== Danio rerio prkdc (DNA-dependent protein kinase catalytic subunit) [E7F4J7] ==

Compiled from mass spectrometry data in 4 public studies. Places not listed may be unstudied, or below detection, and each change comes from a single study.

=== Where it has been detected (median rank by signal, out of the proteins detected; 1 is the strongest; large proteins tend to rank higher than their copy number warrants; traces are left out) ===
embryo  no. 720 of 3800 (1 study)
gastrointestinal tract  no. 830 of 1700 (1 study)
larval trunk  no. 2400 of 6800 (1 study)
sperm  no. 2300 of 4700 (1 study)